# Cecr2 Chromatin remodeling regulator CECR2, Mus musculus

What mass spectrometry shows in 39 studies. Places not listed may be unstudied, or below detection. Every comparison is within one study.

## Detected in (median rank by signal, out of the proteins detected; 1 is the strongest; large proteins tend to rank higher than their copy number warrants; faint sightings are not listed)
- MII oocytes: no. 1300 of 5200 (2 studies, 1100 to 1500)
- retinal progenitor cells: no. 1300 of 4700 (1 study)
- late 1-cell embryo: no. 1400 of 5200 (2 studies, 1400 to 1500)
- spermatogonia: no. 1800 of 5900 (2 studies)
- embryo: no. 2300 of 5400 (2 studies, 1600 to 3100)
- late 2-cell embryo: no. 2600 of 5200 (2 studies, 2500 to 2800)
- morula: no. 2400 of 4300 (2 studies, 2000 to 2800)
- testis: no. 3500 of 8900 (2 studies, 2700 to 4300)
- spermatocytes: no. 3200 of 7000 (1 study)
- embryonic stem cells: no. 3400 of 6400 (11 studies, middle half 2600 to 3600)
- posterior presomitic mesoderm: no. 3700 of 7400 (1 study)
- head: no. 3400 of 5800 (1 study)
- somites: no. 3900 of 7500 (1 study)
- femur: no. 3600 of 6200 (1 study)
- gastruloids: no. 3600 of 5500 (1 study)
- spleen B cells: no. 3600 of 5300 (1 study)
- anterior presomitic mesoderm: no. 4200 of 7500 (1 study)
- mini-oocytes: no. 4000 of 6000 (1 study)
- gonadal white adipocytes: no. 4600 of 7600 (1 study)
- pluripotent stem cells: no. 4400 of 7000 (1 study)

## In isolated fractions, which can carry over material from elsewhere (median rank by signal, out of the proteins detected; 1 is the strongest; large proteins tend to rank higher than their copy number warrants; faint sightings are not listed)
- embryonic stem cells, nucleus: no. 310 of 3100 (1 study)
- embryonic stem cells, chromatin: no. 790 of 4200 (3 studies, 650 to 1100)
- embryonic stem cells, mitotic chromosomes: no. 740 of 3100 (1 study)
- embryonic stem cells, nuclear extract: no. 1100 of 3800 (1 study)
- pluripotent stem cells, chromatin: no. 1500 of 5600 (1 study)

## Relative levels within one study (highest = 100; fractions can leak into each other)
- MII oocytes 100, late 1-cell embryo 70, late 2-cell embryo 29
- MII oocytes 100, late 1-cell embryo 99, blastocyst 46, morula 40, down to 4-cell embryo 34
- fractions of neural stem cells: nucleus 100, cytosol 14, whole 14

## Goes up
- activated vs naive — primary B cells from mouse lymph nodes — quantified only in Activated control (n=3)
- TLR9 ligand added vs none, in wild-type B cells stimulated with anti-IgM and anti-CD40 — splenic CD23+ B cells from mice, purified and stimulated in vitro — 2.1-fold (n=4)
- TLR9 ligand added vs none, in Rock1 knockout B cells stimulated with anti-IgM and anti-CD40 — splenic CD23+ B cells from mice, purified and stimulated in vitro — 1.9-fold (n=4)
- 48 h of epiblast-like cell induction vs untreated — mouse embryonic stem cells (E14TG2a) differentiated towards epiblast-like cells — 2.3-fold (n=4)
- 72 h of epiblast-like cell induction vs untreated — mouse embryonic stem cells (E14TG2a) differentiated towards epiblast-like cells — 1.8-fold (n=4)
- mTOR inhibitor (48 h) vs untreated — mouse E14 embryonic stem cells — 1.9-fold (n=3)
- round spermatids vs late diplotene spermatocytes — sorted male germ cells from mouse testis — 3.8-fold (n=3)

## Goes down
- cycloheximide (12 h) vs untreated (12 h) — cultured early preimplantation embryos of mice — 1.8-fold (n=2)
- serum/LIF steady state vs 2iL ground state — mouse E14Tg2a embryonic stem cells — 1.7-fold (n=3)
- 2i + LIF medium vs serum + LIF medium — chromatin purified by SPACE from 46C mouse embryonic stem cells — 1.6-fold (n=2)
- late 2-cell embryos vs late 1-cell embryos — late 2-cell embryos of B6D2F1 mice vs late 1-cell embryos of B6D2F1 mice — 2.4-fold (n=2)
- late 2-cell embryo vs late 1-cell embryo — mouse oocytes and preimplantation embryos — 2.6-fold (n=3)

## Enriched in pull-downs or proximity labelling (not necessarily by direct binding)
- Klf2 pull-down vs control pull-down — nuclear extracts of mouse embryonic stem cells incubated with beads — 2.6-fold (n=2, technical repeats)
- CBX7 reader-BASU pull-down vs nuclear BASU alone — streptavidin pull-downs of nuclear lysates from mouse embryonic stem cells expressing BASU-tagged constructs — 2.4-fold (n=4)
- CBX7-TAF3 dual reader-BASU pull-down vs nuclear BASU alone — streptavidin pull-downs of nuclear lysates from mouse embryonic stem cells expressing BASU-tagged constructs — 2.1-fold (n=4)
- TAF3 reader-BASU pull-down vs nuclear BASU alone — streptavidin pull-downs of nuclear lysates from mouse embryonic stem cells expressing BASU-tagged constructs — 3.6-fold (n=4)
- flow-sorted mitotic chromosomes vs mitotic lysate pellet — mitotic lysate pellet of metaphase-arrested mouse E14Tg2a embryonic stem cells — 6.9-fold (n=3)
- Smarca5-FLAG pull-down vs untagged wild-type control pull-down — anti-FLAG pull-downs from nuclear lysates of mouse embryonic stem cells — quantified only in Smarca5-FLAG (n=3)
- SNF2H IP in wild-type cells vs mock IP in Snf2h knockout cells — anti-SNF2H pull-downs from mouse embryonic stem cells — quantified only in Wild type (n=3)
- Flag-SUZ12-L pull-down vs untagged Suz12 knockout — anti-FLAG pull-downs from nuclear extracts of mouse embryonic stem cells — quantified only in SUZ12-L rescue (n=3)
- biotin-labelled p300 proximity pull-down vs no-biotin control — streptavidin pull-downs from mouse gastruloids expressing a p300 proximity-labelling fusion — 5.1-fold (n=3)

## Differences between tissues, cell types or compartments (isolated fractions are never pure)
- nucleus vs whole cell input — mouse neural stem cells — 7.2-fold higher (n=4)
- nucleus vs cytosol — mouse neural stem cells — 6.7-fold higher (n=4)